Title: CERS1 (Ceramide synthase 1), Homo sapiens

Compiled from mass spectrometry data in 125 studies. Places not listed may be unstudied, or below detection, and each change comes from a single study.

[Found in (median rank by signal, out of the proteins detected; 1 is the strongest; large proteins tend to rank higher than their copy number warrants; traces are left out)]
• differentiated neural progenitor cells; no. 1000 of 5900 (1 study)
• olfactory bulb; no. 1100 of 3300 (1 study)
• brainstem; no. 1200 of 4000 (1 study)
• medulloblastoma; no. 1900 of 8200 (1 study)
• medulloblastoma tumor; no. 1900 of 8300 (1 study)
• iPSC-derived midbrain dopaminergic neurons; no. 2200 of 6800 (2 studies, 1900 to 2400)
• iPSC-derived astrocytes; no. 2100 of 6100 (2 studies, 1800 to 2300)
• neurons; no. 2000 of 5800 (1 study)
• LGG275 astrocytoma cells; no. 2000 of 5300 (1 study)
• double-positive cells; no. 2200 of 5800 (1 study)
• iPSC-derived cortical neurons; no. 2200 of 5500 (2 studies, 2000 to 2400)
• frontal cortex; no. 2000 of 4100 (1 study)
• cerebellum; no. 1900 of 3700 (1 study)
• hippocampal graft (Homo sapiens with Mus musculus); no. 2900 of 7600 (1 study)
• dentate gyrus; no. 2300 of 4900 (1 study)
• telencephalic organoids; no. 2500 of 5900 (1 study)
• patient-derived glioblastoma cells; no. 2200 of 4100 (1 study)
• iPSC-derived neurons; no. 3000 of 8100 (3 studies, 2200 to 5500)
• entorhinal cortex; no. 2300 of 4800 (1 study)
• high-grade glioma; no. 2000 of 3500 (2 studies, 1200 to 2800)
• prefrontal cortex; no. 3200 of 8500 (1 study)
• diffuse intrinsic pontine glioma cells; no. 1800 of 2600 (1 study)
• hippocampus; no. 2400 of 4500 (2 studies, 2100 to 2700)
• OMM2.3 cells; no. 2100 of 3300 (1 study)
• white matter; no. 2800 of 5200 (2 studies, 1600 to 3900)
• brain; no. 2700 of 4900 (2 studies, 2100 to 3300)
• pancreatic islets; no. 3300 of 6900 (1 study)
• perirhinal cortex; no. 2800 of 4900 (1 study)
• cortical organoids; no. 2800 of 4900 (3 studies, 2600 to 3400)
• temporal cortex; no. 2800 of 4800 (2 studies, 2300 to 3300)
• iPSC-derived neural cells; no. 3700 of 8300 (1 study)
• iPSC-derived cardiomyocytes; no. 4600 of 11000 (1 study)
• A673 cells; no. 3500 of 6300 (1 study)
• Ishikawa cells; no. 3600 of 6800 (1 study)
• cerebral organoids; no. 3500 of 6100 (2 studies, 2400 to 4700)
• neural stem cells; no. 4200 of 8400 (2 studies, 4100 to 4300)
• QBI-293 cells; no. 3800 of 7000 (1 study)
• MCF7 cells; no. 4000 of 7400 (2 studies, 2100 to 5800)
• 22Rv1 cells; no. 3800 of 6700 (3 studies, 3000 to 4100)
• cerebral cortex; no. 3700 of 6200 (2 studies, 3600 to 3900)
• neural progenitor cells; no. 3900 of 6500 (2 studies, 3100 to 4600)
• midbrain organoids; no. 3900 of 6300 (1 study)
• brain organoids (Homo sapiens with Oropouche virus); no. 3600 of 5200 (1 study)
• HEK293T cells; no. 4000 of 6400 (9 studies, middle half 2900 to 5100)
• iPSC-derived astrocytes (Homo sapiens with JC polyomavirus); no. 4400 of 7600 (1 study)
• HAP1 cells; no. 4600 of 7800 (2 studies, 4500 to 4700)
• Huh7 cells (Homo sapiens with SARS coronavirus); no. 4200 of 6500 (1 study)
• prostate cancer cells; no. 5300 of 9600 (1 study)
• Huh7 cells (Homo sapiens with MERS coronavirus); no. 4500 of 6900 (1 study)
• Flp-In T-REx 293 cells; no. 5000 of 8300 (1 study)
• 293T cells; no. 4800 of 7600 (1 study)
• HEK293 cells; no. 4800 of 7700 (11 studies, middle half 4000 to 5100)
• 293T cells (Homo sapiens with Severe acute respiratory syndrome coronavirus 2); no. 4900 of 7600 (1 study)
• Huh7 cells; no. 4800 of 7200 (2 studies, 4600 to 4900)
• cultured cancer cells; no. 5200 of 8300 (1 study)
• iPSC-derived dopaminergic neurons; no. 5400 of 8800 (1 study)
• HEK293 Flp-In cells; no. 5300 of 8400 (1 study)
• Huh7 cells (Homo sapiens with Severe acute respiratory syndrome coronavirus 2); no. 5000 of 7600 (1 study)
• blood outgrowth endothelial cells; no. 5300 of 8300 (1 study)
• iPSC-derived neuronal cells; no. 5100 of 7600 (1 study)
• induced pluripotent stem cells; no. 5200 of 8000 (5 studies, 4300 to 6300)
• NCI-H660 cells; no. 5900 of 9500 (1 study)
• Merkel cell carcinoma xenograft tumor (Homo sapiens with Mus musculus); no. 6300 of 11000 (1 study)
• PANC-1 cells; no. 5700 of 8600 (1 study)
• kidney endothelial cells; no. 5800 of 8500 (1 study)
• ARPE-19 cells; no. 5700 of 8300 (1 study)
• MIA PaCa-2 cells; no. 5900 of 8600 (1 study)
• T-REx-293 cells; no. 6200 of 8900 (1 study)
• SK-MEL-28 cells; no. 7000 of 11000 (1 study)
• MDA-MB-468 cells; no. 7500 of 11000 (1 study)

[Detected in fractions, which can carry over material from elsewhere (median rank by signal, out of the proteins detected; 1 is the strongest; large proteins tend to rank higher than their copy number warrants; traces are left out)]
• HEK293T cells, REEP5-positive ER membrane vesicles; no. 300 of 3700 (1 study)
• HEK293T cells, microsomes; no. 1500 of 6400 (1 study)

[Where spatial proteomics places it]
• endoplasmic reticulum; Flp-In 293 cells, HEK293 cells, iNeurons

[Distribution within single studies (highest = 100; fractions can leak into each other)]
• endometrium cancer cell lines 100, soft tissue cancer cell lines 90, prostate cancer cell lines 75, skin cancer cell lines 70, down to upper aerodigestive tract cancer cell lines 16
• HCC1187 cells 100, LCC2 cells 66, BT-549 cells 63, MCF7 cells 56, down to SK-BR-3 cells 22
• CAL-51 cells 100, MDA-MB-157 cells 89, MCF7 cells 64, HCC1143 cells 43, down to BT-20 cells 27
• A3 cells 100, MHH-CALL-2 cells 77, REH cells 65, NALM-16 cells 63, down to COG-LL-394h cells 3
• fractions of HEK293T cells: REEP5-positive ER membrane vesicles 100, microsomes 16, whole 4

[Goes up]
• human 22Rv1 prostate cancer cells vs human RWPE-1 benign prostate epithelial cells | 22Rv1 prostate cancer cells vs benign RWPE-1 cells, both in MEM | quantified only in 22Rv1 (n=3)
• human A673 Ewing sarcoma cells | 3D culture vs 2D adherent culture, control shGFP cells | 1.3× (n=3)
• human cerebral organoids derived from stem cells | day 25 vs day 0 of differentiation | 1.8× (n=4)
• human cerebral organoids derived from stem cells | day 43 vs day 0 of differentiation | 1.5× (n=4)
• human cerebral organoids derived from stem cells | day 70 vs day 0 of differentiation | 1.9× (n=4)
• human cerebral organoids derived from stem cells | day 120 vs day 0 of differentiation | 1.7× (n=4)
• human neural stem cells differentiated in culture for 14 days vs human neural stem cells in culture | 14 days of differentiation (PBS) vs undifferentiated | 2× (n=3)
• embryoid bodies differentiated from human hi12 iPSCs vs human hi12 induced pluripotent stem cells | embryoid bodies vs iPSCs | 2.1× (n=3)
• human HEK293 Flp-In T-REx cells | ATP5MG-tFT expression vs no fusion protein | 2.4× (n=4)
• human HEK293 Flp-In T-REx cells | ATP5MG-tFT vs ILE-Deg-tFT expression | 2.3× (n=4)
• mitoplasts from human HEK293 cells | ATPAF1, ATPAF2 and FMC1 triple knockout vs wild type | 1.6× (n=2)
• human Huh7 hepatoma cells | 10 mM FAC with copper vs untreated | 1.6× (n=4)
• NP-40-soluble fraction of human IMR90 lung fibroblasts | replicative senescent vs proliferative | 1.9× (n=4)
• human IMR90 lung fibroblasts | replicative senescence vs proliferative | 1.6× (n=4)
• human IMR90 lung fibroblasts | replicative senescence vs proliferative, both treated with 8 uM Bortezomib for 4 h | 1.6× (n=4)
• human hiPSC-derived Ngn2-induced neurons vs human hiPSCs | Ngn2-induced neurons (18 days) vs hiPSCs | 4.4× (n=2)
• human iPSC-derived cells carrying doxycycline-inducible NGN2, cultured feeder-free | day 14 of neuronal induction vs undifferentiated iPSCs | 7.8× (n=3)
• human induced pluripotent stem cells 201B7 vs human dermal fibroblasts HDF1388 in culture | iPSC 201B7 vs parental dermal fibroblasts | quantified only in iPSC (n=3)
• human KOLF2.1J iPSCs differentiated into neurons in culture | day 7 of neuronal differentiation vs undifferentiated iPSCs | 3.9× (n=5)
• human KOLF2.1J iPSCs differentiated into neurons in culture | day 10 of neuronal differentiation vs undifferentiated iPSCs | 4.5× (n=5)
• human KOLF2.1J iPSCs differentiated into neurons in culture | day 14 of neuronal differentiation vs undifferentiated iPSCs | 5.3× (n=5)
• human KOLF2.1J iPSCs differentiated into neurons in culture | day 21 of neuronal differentiation vs undifferentiated iPSCs | 6× (n=5)
• human KOLF2.1J iPSCs differentiated into neurons in culture | day 28 of neuronal differentiation vs undifferentiated iPSCs | 6.2× (n=5)
• human Ff-I01 iPSCs differentiated into hepatocyte-like cells in 2D culture | day 4 of differentiation vs day 0 iPSCs | 2.3× (n=2)
• human Ff-I01 iPSCs differentiated into hepatocyte-like cells in 2D culture | day 7 of differentiation vs day 0 iPSCs | 2.3× (n=3)
• human Ff-I01 iPSCs differentiated into hepatocyte-like cells in 2D culture | day 9 of differentiation vs day 0 iPSCs | 2.2× (n=3)
• human Ff-I01 iPSCs differentiated into hepatocyte-like cells in 2D culture | day 11 of differentiation vs day 0 iPSCs | 2.2× (n=3); this study has 3 more such comparisons
• human JMSU1 bladder cancer cells | erdafitinib-resistant vs parental | 2.3× (n=3)
• human LNCaP prostate cancer cells vs human RWPE-1 benign prostate epithelial cells | LNCaP prostate cancer cells vs benign RWPE-1 cells, both in MEM | quantified only in LNCaP (n=3)
• human ReNcell neural stem cells differentiated into neurons | day 3 vs day 0 of neuronal induction, 2D culture | 2.8× (n=2)
• human ReNcell neural stem cells differentiated into neurons | day 8 vs day 0 of neuronal induction, 2D culture | 4.1× (n=2)
• human ReNcell neural stem cells differentiated into neurons | day 18 vs day 0 of neuronal induction, 2D culture | 4× (n=2)
• human ReNcell neural stem cells differentiated into neurons | day 3 vs day 0 of neuronal induction, 3D culture | 1.9× (n=2); this study has 2 more such comparisons
• human SH-SY5Y neuroblastoma cells | differentiation for 10 days vs undifferentiated, wild type | 1.8× (n=3)
• laser-microdissected grey matter of temporal cortex from human post-mortem brain | semantic dementia vs non-demented controls | 1.9× (n=22)

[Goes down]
• human EW-7 Ewing sarcoma cells with doxycycline-inducible EWSR1-FLI1 shRNA | doxycycline-induced EWSR1-FLI1 knockdown vs untreated | 2.2× (n=3)
• human HAP1 wild-type cells | IFNγ vs untreated | 1.6× (n=3)
• human HepG2 hepatoma cells | acetaminophen vs DMSO vehicle | 1.8× (n=3)
• human HepG2 hepatoma cells | diclofenac vs DMSO vehicle | 1.6× (n=3)
• human induced pluripotent stem cells differentiated into keratinocytes in culture | day 17 of differentiation vs day 0 | 3.8× (n=5)
• human induced pluripotent stem cells differentiated into keratinocytes in culture | passage 0 vs day 17 of differentiation | quantified only in Day 17 (n=5)
• hSYN1::dTomato-positive cells FACS-sorted from telencephalic organoids grown from human H9 dual reporter stem cells | day 120 vs day 40 in hSYN1::dTomato+ neurons | 1.5× (n=3)
• human UM-Chor1 chordoma cells expressing Cas9 | TBXT-inhibiting DARPin D4 vs control DARPin E3_5, both with IGFBP3 knockout | quantified only in IGFBP3 KO (n=3)

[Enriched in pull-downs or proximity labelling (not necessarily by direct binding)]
• GFP-Trap pull-downs from human HEK-293 T-REx Flp-In cells | GFP-METTL9 pull-down vs GFP alone | quantified only in GFP-METTL9 (n=3)
• Strep-Tactin pull-downs from human HEK293 cells with doxycycline-induced tagged protein expression | SLC12A6 pull-down vs GFP-SH control pull-down | 3.6× (n=2)
• Strep-Tactin pull-downs from human HEK293 Jump-In cells expressing Strep-HA tagged bait | SLC6A8 wild-type pull-down vs GFP alone | quantified only in SLC6A8 WT (n=2)
• anti-GFP pull-downs from human HEK293T cells transiently expressing split-Venus fragments | FAM134C homodimer pull-down vs Venus fragments alone | quantified only in FAM134C homodimer (n=3)
• anti-GFP BiCAP pull-downs from human HEK293T cells co-expressing V1 and V2 constructs | FAM134B BiCAP pull-down vs control vector pull-down, both with Torin 1 | quantified only in FAM134B Torin (n=3)
• anti-FLAG/STREP affinity purifications from human HEK293T cells | FLAG-STREP-Elongin-C/MYC-Elongin-B pull-down vs FLAG-STREP empty vector pull-down | quantified only in Elongin-C bait (n=3)
• human HEK293T cells expressing EMC3-mScarlet epitope-tag constructs | ER-tag anti-HA IP vs control-tag IP | quantified only in ER IP (n=3)
• anti-FLAG pull-downs from human Huh7 cells expressing FLAG-tagged dengue virus envelope protein | wild-type envelope pull-down vs control pull-down | quantified only in Huh7 WT E (n=3)
• anti-FLAG pull-downs from human Huh7 cells expressing FLAG-tagged dengue virus envelope protein | E273T envelope pull-down vs control pull-down | quantified only in Huh7 E273T (n=3)
• anti-HA pull-downs from human SH-SY5Y cells stably expressing HA-FLAG-tagged proteins | HA-FLAG-CCNF pull-down vs HA-FLAG-TBC1D7 pull-down | quantified only in CCNF bait (n=3)

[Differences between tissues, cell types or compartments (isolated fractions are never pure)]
• extracellular vesicles isolated by density gradient from postmortem brain tissue of individuals with Alzheimer's disease | density fraction 7 (mitochondria-enriched EVs) vs fraction 4 (endo-lysosomal-enriched EVs) | 4.4× higher (n=8)
• human HEK293T cells expressing cleavable epitope-tagged REEP5 | microsomes vs cell lysate | 3.4× higher (n=3)
• human neural stem cells | nucleus vs cytosol | 1.7× higher (n=4)
• Homo sapiens | hSYN1::dTomato+ neurons vs SOX2::EGFP+ progenitors at day 40 | 1.8× higher (n=3)
• Homo sapiens | hSYN1::dTomato+ neurons vs SOX2::EGFP+ progenitors at day 60 | 1.4× higher (n=3)

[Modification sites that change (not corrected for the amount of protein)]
• K87 acetylation (P27544): human HAP1 cells | HDAC2 knockout with catalytically inactive HDAC2 vs wild type | 1.7× higher (n=3)
• K87 acetylation (P27544): human HAP1 cells | HDAC3 knockout with catalytically inactive HDAC3 vs wild type | 1.5× higher (n=3)